== RNF168 (E3 ubiquitin-protein ligase RNF168), Homo sapiens [Q8IYW5] ==

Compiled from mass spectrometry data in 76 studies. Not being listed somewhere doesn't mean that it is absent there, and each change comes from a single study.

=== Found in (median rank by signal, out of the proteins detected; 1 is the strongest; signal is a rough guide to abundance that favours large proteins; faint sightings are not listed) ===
* T-ALL cells  #1600 of 7500 (1 study)
* liver endothelial cells  #2500 of 8400 (1 study)
* HEK293T cells (Homo sapiens with Severe acute respiratory syndrome coronavirus 2)  #2000 of 5200 (1 study)
* aortic endothelial cells  #2900 of 8600 (1 study)
* lung endothelial cells  #2900 of 8500 (1 study)
* blood outgrowth endothelial cells  #3000 of 8300 (1 study)
* Ramos cells  #3100 of 6800 (1 study)
* brain endothelial cells  #3500 of 8500 (1 study)
* KBM-7 cells  #3500 of 7500 (1 study)
* kidney endothelial cells  #3800 of 8500 (1 study)
* 22Rv1 cells  #3600 of 7300 (1 study)
* OCI-Ly1 cells  #3800 of 7900 (1 study)
* SEM cells  #4400 of 8100 (1 study)
* melanoma cells  #4300 of 7400 (1 study)
* HEK293 cells  #4800 of 8900 (2 studies, 4400 to 5300)
* Jurkat cells  #4500 of 7500 (6 studies, 3800 to 5900)
* K562 cells  #4700 of 7900 (4 studies, 3800 to 5900)
* MM.1S cells  #4800 of 8300 (1 study)
* cancer cell lines  #4600 of 7300 (1 study)
* NCI-H660 cells  #5400 of 9500 (1 study)
* NALM-6 cells  #5100 of 8100 (1 study)
* Mast97 cells  #5300 of 8700 (1 study)
* HAP1 cells  #5300 of 8300 (2 studies, 4600 to 5900)
* U937 cells  #5100 of 7300 (1 study)
* KYSE-270 cells  #5400 of 8300 (1 study)
* KCNR cells  #5700 of 8700 (1 study)
* embryoid bodies  #6000 of 9500 (1 study)
* SW620 cells  #5500 of 7900 (1 study)
* MAST109 cells  #5800 of 8700 (1 study)
* induced pluripotent stem cells  #6100 of 9600 (1 study)
* NCI-H929 cells  #5900 of 8500 (1 study)
* JJN-3 cells  #5900 of 8400 (1 study)
* Merkel cell carcinoma xenograft tumor (Homo sapiens with Mus musculus)  #6800 of 11000 (1 study)
* 1321N1 cells  #7300 of 11000 (1 study)

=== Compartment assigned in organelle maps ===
* nucleus  NCI-H1975 cells, NCI-H2009 cells, NCI-H727 cells, HEK293 cells
* nucleus, including speckles  HCC827 cells, MCF7 cells

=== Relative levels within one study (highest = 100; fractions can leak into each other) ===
* HCC1937 cells 100, HCC70 cells 80, LCC2 cells 60, MCF7 cells 59, down to BT-549 cells 45
* T47D cells 100, CAL-51 cells 60, SUM149PT cells 60, MCF7 cells 59, down to HCC1419 cells 41
* HCC1937 cells 100, MDA-MB-453 cells 90, HCC1599 cells 64, HCC2157 cells 45, down to BT-549 cells 33
* P12-ICHIKAWA cells 100, RPMI-8402 cells 95, MOLT-17 cells 49, Jurkat cells 33, down to COG-LL-356h cells 12
* fractions of neural stem cells: nucleus 100, whole 41, cytosol 26

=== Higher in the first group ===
* chronic heat stress 39 °C for 1 day vs 37 °C, wild type — human HEK293T cells — 1.5× (n=3)
* NDUFS2 knockout vs wild type — human HEK293T cells — 1.5× (n=3)
* MG132 vs DMSO in complete medium — human HEK293T cells — 2.1× (n=4)
* MG132 vs DMSO in cysteine-free medium — human HEK293T cells — 1.7× (n=4)
* 8 uM Bortezomib (4 h) vs untreated, proliferative cells — human IMR90 lung fibroblasts — 1.6× (n=4)
* 8 uM Bortezomib (4 h) vs untreated, senescent cells — human IMR90 lung fibroblasts — 1.7× (n=4)
* squamous cell carcinoma vs adenocarcinoma — early-stage non-small cell lung cancer tumours — 2.1× (n=32)
* large cell neuroendocrine carcinoma vs adenocarcinoma — early-stage non-small cell lung cancer tumours — 2.2× (n=10)
* long-term estrogen-deprived (LTED) cells in their own estrogen-free medium vs parental cells in normal medium — human MCF7 breast cancer cells — 1.6× (n=3)
* tamoxifen-resistant (TAMR) cells with 4-hydroxytamoxifen vs parental cells in normal medium — human MCF7 breast cancer cells — 1.5× (n=3)
* long-term estrogen deprivation vs parental regular medium — human MCF7 breast cancer cells — 1.9× (n=3)
* ALKAL2 (24 h) vs untreated — human NB1 neuroblastoma cells — 1.5× (n=2)
* VZV infection (22 h) vs uninfected — human SK-N-BE2 neuroblastoma cells — quantified only in VZV 22 h (n=4)
* VZV infection (30 h) vs uninfected — human SK-N-BE2 neuroblastoma cells — quantified only in VZV 30 h (n=4)
* H2O2 (60 min) vs untreated — chromatin fraction of human U2OS cells — 1.8× (n=4)

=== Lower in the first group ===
* riboflavin-deficient vs 1 µM riboflavin medium, 144 h — human A375 melanoma cells — 3.7× (n=5)
* SARS-CoV-2 infection (24 h) vs mock — human Calu-3 cells — 1.5× (n=3)
* COX6B1 knockout vs wild type — human HEK293 cells — 2.2× (n=3)
* ATP5F1B knockout vs wild type — human HEK293 cells — 3× (n=3)
* hypoxia (1% O2, 1 week) vs normoxia (21% O2) — human HEK293 wild-type cells — quantified only in Normoxia (n=3)
* PHD2 and GSTP1 double knockout vs control — human HT29 colorectal cancer cells — 2.9× (n=3)
* DMAG-17 (3 days) vs untreated — proliferative early-passage human IMR90 lung fibroblasts — quantified only in untreated (n=3)
* serum starvation (0.01% FBS, 1 day) vs complete medium — proliferative early-passage human IMR90 lung fibroblasts — 1.8× (n=3)
* hydrogen peroxide (2 h, lysed 24 h later) vs untreated — proliferative early-passage human IMR90 lung fibroblasts — quantified only in untreated (n=3)
* induced hepatocytes vs iPSCs, both control — induced hepatocytes differentiated from human iPSCs in culture vs human induced pluripotent stem cells — quantified only in iPSC control (n=5)
* day 7 of neuronal induction vs undifferentiated iPSCs — human iPSC-derived cells carrying doxycycline-inducible NGN2, cultured feeder-free — quantified only in iPSC (n=3)
* day 7 of neuronal differentiation vs undifferentiated iPSCs — human KOLF2.1J iPSCs differentiated into neurons in culture — 3.5× (n=5)
* day 10 of neuronal differentiation vs undifferentiated iPSCs — human KOLF2.1J iPSCs differentiated into neurons in culture — 4.4× (n=5)
* day 13 of differentiation vs day 0 iPSCs — human Ff-I01 iPSCs differentiated into hepatocyte-like cells in 2D culture — 2.1× (n=3)
* day 21 of differentiation vs day 0 iPSCs — human Ff-I01 iPSCs differentiated into hepatocyte-like cells in 2D culture — 3.7× (n=3)
* pitavastatin (24 h) vs DMSO, in LacZ-expressing cells — chronically BRAF-inhibitor adapted human K029A melanoma cells — 1.5× (n=3)
* compound T (48 h) vs DMSO — human LNCaP cells — 1.6× (n=3)
* palbociclib (7 days) vs DMSO, in serum-containing medium — human MDA-MB-231 breast cancer cells — 2× (n=2)
* palbociclib (7 days) vs DMSO, serum-free medium for the last 24 h — human MDA-MB-231 breast cancer cells — 1.9× (n=3)
* doxycycline-induced CTTN knockdown vs uninduced — Mel-167 circulating melanoma tumor cell line with doxycycline-inducible CTTN shRNA — 2.8× (n=3)
* palbociclib (24 h) vs DMSO — human MM.1S multiple myeloma cells — 1.5× (n=2)
* YKL-06-102 (24 h) vs DMSO — human MM.1S multiple myeloma cells — 1.6× (n=2)
* dexamethasone plus spironolactone 10 µM vs solvent control — human MM1.S multiple myeloma cells — 2.1× (n=4)
* ALKAL2 with lorlatinib vs ALKAL2 alone, 24 h — human NB1 neuroblastoma cells — 1.7× (n=2)
* RMC-7977 (168 h) vs DMSO — human PANC-1 pancreatic cancer cells — 1.7× (n=3)
* 10-fold excess cysteine vs complete medium (24 h) — human SKBR3 cells — 2.4× (n=3)
* DOT1L inhibitor plus EZH2 inhibitor vs DMSO — human SU-DHL-6 diffuse large B cell lymphoma cells — 1.6× (n=4)
* acidic pH 6.4 vs pH 7.4, both in hypoxia — human SW1222 colorectal cancer cells — 2.2× (n=3)

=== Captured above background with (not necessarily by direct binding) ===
* MAFG miniTurbo pull-down (DMSO) vs NLS-miniTurbo control — streptavidin pull-downs of biotinylated proteins from human HEK293T cells expressing miniTurbo fusions — 9.3× (n=2)
* RNF4-TULIP2 pull-down vs RNF4-TULIP2-ΔGG pull-down — Ni-NTA pull-downs of RNF4-TULIP2 constructs from human U2OS cells — quantified only in RNF4-TULIP2 (n=2)
* YFP-PML pull-down vs wild-type control pull-down, both treated with 1 uM arsenic for 2 h — anti-GFP nanobody pull-downs from nuclear extracts of human U2OS cells — 3.2× (n=4)

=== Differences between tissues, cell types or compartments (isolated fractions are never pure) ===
* nucleus vs cytosol, resting cells — Homo sapiens CD4+ T cells — 5.2× higher (n=3)
* nucleus vs whole cell input — human neural stem cells — 2.4× higher (n=4)
* nucleus vs cytosol — human neural stem cells — 3.7× higher (n=4)

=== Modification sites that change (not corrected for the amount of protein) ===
* S134 phosphorylation (Q8IYW5): 30 min anti-IgM stimulation vs unstimulated, both with DMSO solvent — human BL-2 Burkitt lymphoma cells — 2.8× higher (n=2)
* S134 phosphorylation (Q8IYW5): MRTX1257 (24 h) vs DMSO — human NCI-H358 lung cancer cells — 2.7× lower (n=4)
* S134 phosphorylation (Q8IYW5): MRTX1257 (24 h) vs DMSO — human MIA PaCa-2 pancreatic cancer cells — 2× lower (n=4)
* S134 phosphorylation (Q8IYW5): brigatinib (2.5 µM, 24 h) vs untreated — human OVCAR-8 ovarian cancer cells — 1.8× lower (n=3)
* S134 phosphorylation (Q8IYW5): DYRK1A(WT)-SFB overexpression vs parental — human RPE-1 retinal pigment epithelial cells — 2.2× lower (n=4)
* S134 phosphorylation (Q8IYW5): kinase-dead DYRK1A(K188R)-SFB vs wild-type DYRK1A-SFB overexpression — human RPE-1 retinal pigment epithelial cells — 1.6× higher (n=4)
* S470 phosphorylation (Q8IYW5): cisplatin for 24 h vs untreated, V5-CT45 cells — human OVCAR5 ovarian cancer cells — quantified only in CT45 untreated (n=4)
* S481 phosphorylation (Q8IYW5): MRTX1257 (24 h) vs DMSO — human MIA PaCa-2 pancreatic cancer cells — 1.6× lower (n=4)
* Y104 phosphorylation (Q8IYW5): 30 min anti-IgM stimulation vs unstimulated, both with DMSO solvent — human BL-2 Burkitt lymphoma cells — 2.5× higher (n=2)